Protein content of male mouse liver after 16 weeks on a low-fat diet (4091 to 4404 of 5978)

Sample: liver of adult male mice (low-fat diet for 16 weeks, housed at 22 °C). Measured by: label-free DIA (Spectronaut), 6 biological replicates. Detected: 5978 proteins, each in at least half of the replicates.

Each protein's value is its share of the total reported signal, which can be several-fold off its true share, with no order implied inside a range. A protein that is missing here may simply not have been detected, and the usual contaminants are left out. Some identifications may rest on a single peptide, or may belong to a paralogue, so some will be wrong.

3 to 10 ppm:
- Mth938 domain-containing protein (Aamdc)
- ATP-binding cassette sub-family G member 8 (Abcg8)
- Acylphosphatase-2 (Acyp2)
- Double-stranded RNA-specific adenosine deaminase (Adar)
- AarF domain-containing protein kinase 1 (Adck1)
- Adhesion G protein-coupled receptor E5 (Adgre5)
- ADP-ribosylhydrolase ARH3 (Adprs)
- AFG1-like ATPase (Afg1l)
- GDP-Man:Man(3)GlcNAc(2)-PP-Dol alpha-1,2-mannosyltransferase (Alg11)
- RNA demethylase ALKBH5 (Alkbh5)
- Pancreatic alpha-amylase 2a5 (Amy2a5)
- Ankyrin repeat domain-containing protein 40 (Ankrd40)
- Adenine nucleotide translocase lysine N-methyltransferase (Antkmt)
- Apolipoprotein D (Apod)
- Brefeldin A-inhibited guanine nucleotide-exchange protein 2 (Arfgef2)
- Rho GTPase-activating protein 5 (Arhgap5)
- Ankyrin repeat and SOCS box protein 13 (Asb13)
- Activating signal cointegrator 1 complex subunit 3 (Ascc3)
- ATP synthase mitochondrial F1 complex assembly factor 1 (Atpaf1)
- Cell death regulator Aven (Aven)
- Galactosylgalactosylxylosylprotein 3-beta-glucuronosyltransferase 3 (B3gat3)
- Beta-1,4 N-acetylgalactosaminyltransferase 1 (B4galnt1)
- Bcl2-associated agonist of cell death (Bad)
- BAR/IMD domain-containing adapter protein 2-like 1 (Baiap2l1)
- Tyrosine-protein kinase BAZ1B (Baz1b)
- BCAS3 microtubule associated cell migration factor (Bcas3)
- BRCA2 and CDKN1A-interacting protein (Bccip)
- BH3-interacting domain death agonist (Bid)
- Dual E2 ubiquitin-conjugating enzyme/E3 ubiquitin-protein ligase BIRC6 (Birc6)
- BMP-2-inducible protein kinase (Bmp2k)
- Glycoprotein-N-acetylgalactosamine 3-beta-galactosyltransferase 1 (C1galt1)
- Complement C1q subcomponent subunit A (C1qa)
- Complement C1r subcomponent-like protein (C1rl)
- Phospholipid transfer protein C2CD2L (C2cd2l)
- Probable cysteine--tRNA ligase, mitochondrial (Cars2)
- Core-binding factor subunit beta (Cbfb)
- CD2 antigen cytoplasmic tail-binding protein 2 (Cd2bp2)
- CD59A glycoprotein (Cd59a)
- Cadherin-5 (Cdh5)
- Threonylcarbamoyladenosine tRNA methylthiotransferase (Cdkal1)
- Centrosomal protein of 170 kDa protein B (Cep170b)
- Cytoskeleton-associated protein 4 (Ckap4)
- Cytoskeleton-associated protein 5 (Ckap5)
- Calcium-activated chloride channel regulator 3A-1 (Clca3a1)
- CAP-Gly domain-containing linker protein 1 (Clip1)
- Polyribonucleotide 5'-hydroxyl-kinase Clp1 (Clp1)
- Conserved oligomeric Golgi complex subunit 8 (Cog8)
- Collagen alpha-5(VI) chain (Col6a5)
- COMM domain-containing protein 1 (Commd1)
- Carboxypeptidase D (Cpd)
- Copine-2 (Cpne2)
- Cleavage and polyadenylation specificity factor subunit 4 (Cpsf4)
- Cleavage and polyadenylation specificity factor subunit 7 (Cpsf7)
- Cleavage stimulation factor subunit 3 (Cstf3)
- NADH-cytochrome b5 reductase 1 (Cyb5r1)
- UPF0462 protein C4orf33 homolog (D3Ertd751e)
- Disabled homolog 2 (Dab2)
- DDB1- and CUL4-associated factor 1 (Dcaf1)
- Probable ATP-dependent RNA helicase DDX47 (Ddx47)
- Sphingolipid delta(4)-desaturase DES1 (Degs1)
- DNA fragmentation factor subunit alpha (Dffa)
- Polyprenol dehydrogenase (Dhrsx)
- ATP-dependent RNA helicase DHX30 (Dhx30)
- Protein diaphanous homolog 2 (Diaph2)
- Disks large-associated protein 4 (Dlgap4)
- Dynein axonemal assembly factor 10 (Dnaaf10)
- DnaJ homolog subfamily B member 2 (Dnajb2)
- Deoxyribonuclease-2-alpha (Dnase2)
- Dipeptidyl peptidase 8 (Dpp8)
- Dr1-associated corepressor (Drap1)
- Desmoplakin (Dsp)
- Dymeclin (Dym)
- Dysferlin (Dysf)
- Echinoderm microtubule-associated protein-like 4 (Eml4)
- Cytosolic endo-beta-N-acetylglucosaminidase (Engase)
- Band 4.1-like protein 5 (Epb41l5)
- Protein 4.2 (Epb42)
- ERI1 exoribonuclease 3 (Eri3)
- Coagulation factor XIII A chain (F13a1)
- Coagulation factor XIII B chain (F13b)
- FAST kinase domain-containing protein 2, mitochondrial (Fastkd2)
- Fibulin-1 (Fbln1)
- Fibulin-5 (Fbln5)
- Peptidyl-prolyl cis-trans isomerase FKBP9 (Fkbp9)
- Fragile X messenger ribonucleoprotein 1 (Fmr1)
- RNA-binding protein FXR1 (Fxr1)
- Glycine amidinotransferase, mitochondrial (Gatm)
- Guanylate-binding protein 2 (Gbp2)
- Guanylate-binding protein 3 (Gbp3)
- Guanine nucleotide-binding protein subunit alpha-12 (Gna12)
- Guanine nucleotide-binding protein G(I)/G(S)/G(O) subunit gamma-11 (Gng11)
- Dihydroxyacetone phosphate acyltransferase (Gnpat)
- Golgin subfamily A member 5 (Golga5)
- G protein-regulated inducer of neurite outgrowth 3 (Gprin3)
- Growth factor receptor-bound protein 7 (Grb7)
- General transcription factor IIF subunit 1 (Gtf2f1)
- Holocytochrome c-type synthase (Hccs)
- Protein deacetylase HDAC6 (Hdac6)
- Protein HEXIM1 (Hexim1)
- Interferon-activable protein 211 (Ifi211)
- Interferon-induced helicase C domain-containing protein 1 (Ifih1)
- Intraflagellar transport protein 22 homolog (Ift22)
- Cation-independent mannose-6-phosphate receptor (Igf2r)
- Protein Red (Ik)
- Interleukin-1 receptor accessory protein (Il1rap)
- Mitochondrial inner membrane protease subunit 1 (Immp1l)
- Mitochondrial inner membrane protease subunit 2 (Immp2l)
- Integrator complex subunit 3 (Ints3)
- Integrator complex subunit 9 (Ints9)
- Interferon regulatory factor 2-binding protein 2 (Irf2bp2)
- E3 ubiquitin-protein ligase Itchy (Itch)
- Integrin alpha-L (Itgal)
- Protein IWS1 homolog (Iws1)
- JmjC domain-containing protein 8 (Jmjd8)
- KN motif and ankyrin repeat domain-containing protein 2 (Kank2)
- Lysine-specific demethylase 2A (Kdm2a)
- Alpha-ketoglutarate dehydrogenase component 4 (Kgd4)
- Kinesin-like protein KIF1C (Kif1c)
- Protein KTI12 homolog (Kti12)
- Kinectin (Ktn1)
- Ladinin-1 (Lad1)
- RNA polymerase-associated protein LEO1 (Leo1)
- Hepatic triacylglycerol lipase (Lipc)
- LLGL scribble cell polarity complex component 2 (Llgl2)
- Lysophosphatidylcholine acyltransferase 2 (Lpcat2)
- U6 snRNA-associated Sm-like protein LSm1 (Lsm1)
- Lanosterol synthase (Lss)
- Lymphatic vessel endothelial hyaluronic acid receptor 1 (Lyve1)
- PDZ domain-containing protein MAGIX (Magix)
- Mini-chromosome maintenance complex-binding protein (Mcmbp)
- Mapk-regulated corepressor-interacting protein 1 (Mcrip1)
- NAD-dependent malic enzyme, mitochondrial (Me2)
- Mediator of RNA polymerase II transcription subunit 4 (Med4)
- MMS19 nucleotide excision repair protein homolog (Mms19)
- Mannose-6-phosphate isomerase (Mpi)
- Mpv17-like protein 2 (Mpv17l2)
- Large ribosomal subunit protein uL30m (Mrpl30)
- Myocardin-related transcription factor B (Mrtfb)
- Myotubularin-related protein 10 (Mtmr10)
- Poly(A) RNA polymerase, mitochondrial (Mtpap)
- Myeloid differentiation primary response protein MyD88 (Myd88)
- Myelin expression factor 2 (Myef2)
- Myosin-14 (Myh14)
- N-acylethanolamine-hydrolyzing acid amidase (Naaa)
- Arginine-hydroxylase NDUFAF5, mitochondrial (Ndufaf5)
- Negative elongation factor A (Nelfa)
- Na(+)/H(+) exchange regulatory cofactor NHE-RF2 (Nherf2)
- Nipped-B-like protein (Nipbl)
- Nischarin (Nisch)
- Nicotinamide/nicotinic acid mononucleotide adenylyltransferase 3 (Nmnat3)
- Nicotinamide riboside kinase 1 (Nmrk1)
- 28S rRNA (cytosine-C(5))-methyltransferase (Nop2)
- Neuroplastin (Nptn)
- Cytosolic purine 5'-nucleotidase (Nt5c2)
- 5'-nucleotidase (Nt5e)
- Cancer-related nucleoside-triphosphatase homolog (Ntpcr)
- Cytosolic Fe-S cluster assembly factor NUBP2 (Nubp2)
- Nuclear pore complex protein Nup107 (Nup107)
- Nuclear pore complex protein Nup133 (Nup133)
- 2'-5'-oligoadenylate synthase 1A (Oas1a)
- tRNA N6-adenosine threonylcarbamoyltransferase (Osgep)
- OTU domain-containing protein 7B (Otud7b)
- Ig heavy chain V-III region J606 (P01801)
- PALM2-AKAP2 fusion protein (Pakap)
- Beta-parvin (Parvb)
- cGMP-dependent 3',5'-cyclic phosphodiesterase (Pde2a)
- cGMP-inhibited 3',5'-cyclic phosphodiesterase 3B (Pde3b)
- PDZ domain-containing protein 8 (Pdzd8)
- Peroxisome assembly protein 12 (Pex12)
- N-acetylmuramoyl-L-alanine amidase (Pglyrp2)
- 5-phosphohydroxy-L-lysine phospho-lyase (Phykpl)
- GPI alpha-1,2-mannosyltransferase 3 (Pigb)
- GPI-anchor transamidase component PIGT (Pigt)
- GPI-anchor transamidase component PIGU (Pigu)
- Phosphatidylinositol 5-phosphate 4-kinase type-2 alpha (Pip4k2a)
- PITH domain-containing protein 1 (Pithd1)
- 85/88 kDa calcium-independent phospholipase A2 (Pla2g6)
- Procollagen-lysine,2-oxoglutarate 5-dioxygenase 1 (Plod1)
- Probable thioesterase PNKD (Pnkd)
- Polymerase delta-interacting protein 3 (Poldip3)
- DNA-directed RNA polymerases I, II, and III subunit RPABC3 (Polr2h)
- Peptidyl-prolyl cis-trans isomerase-like 3 (Ppil3)
- Protein phosphatase 1L (Ppm1l)
- Protein phosphatase 1 regulatory subunit 21 (Ppp1r21)
- Serine/threonine-protein phosphatase 4 regulatory subunit 2 (Ppp4r2)
- Lysosomal Pro-X carboxypeptidase (Prcp)
- Protein kinase C delta type (Prkcd)
- Protein arginine N-methyltransferase 5 (Prmt5)
- Serine/threonine-protein kinase PRP4 homolog (Prp4k)
- Proteasome activator complex subunit 4 (Psme4)
- Proteasome assembly chaperone 3 (Psmg3)
- Tyrosine-protein phosphatase non-receptor type 23 (Ptpn23)
- Receptor-type tyrosine-protein phosphatase C (Ptprc)
- Receptor-type tyrosine-protein phosphatase delta (Ptprd)
- Receptor-type tyrosine-protein phosphatase kappa (Ptprk)
- Putative peptidyl-tRNA hydrolase PTRHD1 (Ptrhd1)
- Pumilio homolog 3 (Pum3)
- tRNA pseudouridine synthase Pus10 (Pus10)
- Apoptosis-associated speck-like protein containing a CARD (Pycard)
- Protein C3orf33 homolog (Q8BN57)
- Ras-related protein Rab-12 (Rab12)
- Ras-related protein Rab-8B (Rab8b)
- RAF proto-oncogene serine/threonine-protein kinase (Raf1)
- Rap guanine nucleotide exchange factor 4 (Rapgef4)
- Retinoic acid receptor responder protein 2 (Rarres2)
- Ribonucleoprotein PTB-binding 1 (Raver1)
- Retinoblastoma-like protein 1 (Rbl1)
- RNA-binding protein 12 (Rbm12)
- Pre-mRNA-splicing factor RBM22 (Rbm22)
- RNA-binding protein 26 (Rbm26)
- RNA-binding protein 4 (Rbm4)
- Reticulocalbin-2 (Rcn2)
- RalBP1-associated Eps domain-containing protein 1 (Reps1)
- RalBP1-associated Eps domain-containing protein 2 (Reps2)
- Riboflavin kinase (Rfk)
- Ribosome production factor 2 homolog (Rpf2)
- Mitochondrial mRNA pseudouridine synthase Rpusd3 (Rpusd3)
- Ribonucleoside-diphosphate reductase large subunit (Rrm1)
- RRP12-like protein (Rrp12)
- U3 small nucleolar RNA-interacting protein 2 (Rrp9)
- RNA polymerase-associated protein RTF1 homolog (Rtf1)
- RUS family member 1 (Rusf1)
- Store-operated calcium entry-associated regulatory factor (Saraf)
- SAM and SH3 domain-containing protein 1 (Sash1)
- SR-related and CTD-associated factor 4 (Scaf4)
- Secretory carrier-associated membrane protein 2 (Scamp2)
- Syndecan-1 (Sdc1)
- Splicing regulator SDE2 (Sde2)
- Short-chain dehydrogenase/reductase family 42E member 1 (Sdr42e1)
- Protein Z-dependent protease inhibitor (Serpina10)
- Pigment epithelium-derived factor (Serpinf1)
- Probable helicase senataxin (Setx)
- NAD-dependent protein lipoamidase sirtuin-4, mitochondrial (Sirt4)
- Monocarboxylate transporter 8 (Slc16a2)
- Solute carrier family 35 member B1 (Slc35b1)
- Zinc transporter ZIP11 (Slc39a11)
- Choline transporter-like protein 2 (Slc44a2)
- Probable RNA polymerase II nuclear localization protein SLC7A6OS (Slc7a6os)
- STE20-like serine/threonine-protein kinase (Slk)
- Structural maintenance of chromosomes protein 3 (Smc3)
- Spectrin alpha chain, erythrocytic 1 (Spta1)
- Stromal interaction molecule 2 (Stim2)
- Serine/threonine-protein kinase 4 (Stk4)
- Syntaxin-18 (Stx18)
- Formylglycine-generating enzyme (Sumf1)
- ATP-dependent RNA helicase SUPV3L1, mitochondrial (Supv3l1)
- Polycomb protein Suz12 (Suz12)
- Switch-associated protein 70 (Swap70)
- Symplekin (Sympk)
- Synaptojanin-1 (Synj1)
- Transcription initiation factor TFIID subunit 9 (Taf9)
- RISC-loading complex subunit TARBP2 (Tarbp2)
- TBC1 domain family member 13 (Tbc1d13)
- TBC1 domain family member 22A (Tbc1d22a)
- TBC1 domain family member 24 (Tbc1d24)
- TBC1 domain family member 8B (Tbc1d8b)
- Tubulin-specific chaperone D (Tbcd)
- Transducin beta-like protein 3 (Tbl3)
- Transcription elongation factor A protein 3 (Tcea3)
- Tudor domain-containing protein 3 (Tdrd3)
- Transcription elongation factor, mitochondrial (Tefm)
- Transferrin receptor protein 1 (Tfrc)
- THO complex subunit 2 (Thoc2)
- Transducin-like enhancer protein 1 (Tle1/Tle4)
- TLE family member 5 (Tle5)
- Transmembrane and coiled-coil domains protein 1 (Tmcc1)
- Thioredoxin-related transmembrane protein 4 (Tmx4)
- 182 kDa tankyrase-1-binding protein (Tnks1bp1)
- Transportin-2 (Tnpo2)
- TOM1-like protein 1 (Tom1l1)
- Torsin-1B (Tor1b)
- Tumor necrosis factor receptor type 1-associated DEATH domain protein (Tradd)
- Trafficking protein particle complex subunit 6B (Trappc6b)
- Trem-like transcript 1 protein (Treml1)
- TRIO and F-actin-binding protein (Triobp)
- Activating signal cointegrator 1 (Trip4)
- tRNA methyltransferase 10 homolog C (Trmt10c)
- tRNA (adenine(58)-N(1))-methyltransferase non-catalytic subunit TRM6 (Trmt6)
- Tubulin gamma-1 chain (Tubg1)
- Speckle targeted PIP5K1A-regulated poly(A) polymerase (Tut1)
- Golgi apparatus membrane protein TVP23 homolog B (Tvp23b)
- Alpha-taxilin (Txlna)
- S-adenosyl-L-methionine-dependent tRNA 4-demethylwyosine synthase TYW1 (Tyw1)
- Ubiquitin-associated domain-containing protein 1 (Ubac1)
- Ubiquitin-associated protein 1 (Ubap1)
- Ubiquitin-conjugating enzyme E2 J1 (Ube2j1)
- Upstream-binding protein 1 (Ubp1)
- Ubiquinol-cytochrome c reductase complex assembly factor 1 (Uqcc1)
- Ubiquitin carboxyl-terminal hydrolase 16 (Usp16)
- Ubiquitin carboxyl-terminal hydrolase 24 (Usp24)
- Vascular cell adhesion protein 1 (Vcam1)
- Deubiquitinating protein VCPIP1 (Vcpip1)
- Vacuolar protein sorting-associated protein 16 homolog (Vps16)
- Vacuolar protein sorting-associated protein 26C (Vps26c)
- Vacuolar protein sorting-associated protein 33B (Vps33b)
- Vam6/Vps39-like protein (Vps39)
- Vacuolar protein sorting-associated protein 52 homolog (Vps52)
- WW domain-containing adapter protein with coiled-coil (Wac)
- WASH complex subunit 2 (Washc2)
- WD repeat-containing protein 20 (Wdr20)
- WD repeat-containing protein 26 (Wdr26)
- pre-mRNA 3' end processing protein WDR33 (Wdr33)
- WD repeat-containing protein 43 (Wdr43)
- DNA repair protein XRCC1 (Xrcc1)
- Y-box-binding protein 3 (Ybx3)
- Protein YIF1A (Yif1a)
- YLP motif-containing protein 1 (Ylpm1)
- YTH domain-containing protein 1 (Ythdc1)
- Zinc finger CCCH domain-containing protein 6 (Zc3h6)
- Palmitoyltransferase ZDHHC5 (Zdhhc5)
- Zinc finger RNA-binding protein (Zfr)
- E3 ubiquitin-protein ligase ZNF598 (Znf598)
- E3 ubiquitin-protein ligase ZNRF2 (Znrf2)
- Zinc finger ZZ-type and EF-hand domain-containing protein 1 (Zzef1)